## Mysm1 – Deubiquitinase MYSM1, Mus musculus

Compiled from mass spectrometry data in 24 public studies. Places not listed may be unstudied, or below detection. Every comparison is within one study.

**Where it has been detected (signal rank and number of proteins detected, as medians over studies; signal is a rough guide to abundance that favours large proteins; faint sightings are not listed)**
cortical GFP-negative cells: #2300 of 4700 (1 study)
MH22a cells: #2700 of 6300 (1 study)
B cells: #3300 of 7500 (1 study)
IMG microglial cells: #3900 of 8100 (1 study)
cytotoxic T cells: #3300 of 6000 (1 study)
embryonic stem cells: #4000 of 7200 (1 study)
lymph node T cells: #4000 of 7000 (1 study)
E0771 cells: #3800 of 6000 (1 study)
spermatocytes: #4200 of 7000 (1 study)
Th2 cells: #4300 of 7200 (1 study)
glomeruli: #5000 of 9700 (1 study)
blood progenitor cells: #4900 of 8300 (1 study)
CD4+ T cells: #4200 of 6100 (1 study)
mast cells: #4500 of 6600 (1 study)
ML-1 cells: #4700 of 7000 (1 study)
spinal cord macrophages: #5800 of 8400 (1 study)

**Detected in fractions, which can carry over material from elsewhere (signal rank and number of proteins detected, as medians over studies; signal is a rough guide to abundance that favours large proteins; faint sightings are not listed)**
primary hepatocytes, culture medium: #450 of 2900 (1 study)
embryonic stem cells, nucleus: #680 of 3100 (1 study)

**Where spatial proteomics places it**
nuclear chromatin: E14TG2a cells
chromatin: E14TG2a cells

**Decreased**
primary B cells from mouse lymph nodes; activated vs naive: 1.7x (n=3)
CD19+ B cells sorted from lymph nodes of adult C57BL/6 mice; LPS and IL-4 (24 h) vs naive: 2.3x (n=3)
B cells purified from lymph nodes of adult C57BL/6 mice; anti-CD40 (40 h) vs naive: 2x (n=3)
B cells purified from lymph nodes of adult C57BL/6 mice; anti-IgM (40 h) vs naive: 2.7x (n=3)
B cells purified from lymph nodes of adult C57BL/6 mice; anti-IgM + anti-CD40 (40 h) vs naive: 1.9x (n=3)
membrane fraction of bone marrow cells from INR leukemic mice co-cultured with bone marrow endothelial cells; Compound 27 Elovl1 inhibitor (7 days) vs vehicle: quantified only in 7 d vehicle (n=3)
cultured primary mouse mast cells; IL-4 and IL-33 vs untreated: 1.6x (n=4)
cultured primary mouse mast cells; IgE, IL-4 and IL-33 vs untreated: 1.8x (n=4)

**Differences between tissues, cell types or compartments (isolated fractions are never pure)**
Mus musculus; GFP-positive interneurons vs GFP-negative cells, both sham: 2.9x lower (n=6)
mouse neural stem cells; nucleus vs whole cell input: 3.1x higher (n=4)

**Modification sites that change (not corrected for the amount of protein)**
S330 and/or S332 phosphorylation (Q69Z66): quiescent primary lung fibroblasts from mice, grown to confluence in culture; 32 °C vs 37 °C, both in 350 mOsm/l medium: 1.3x lower (n=2)
S332 phosphorylation (Q69Z66): isolated pancreatic islets of mice; norepinephrine (30 min) vs untreated: 3.3x lower (n=3)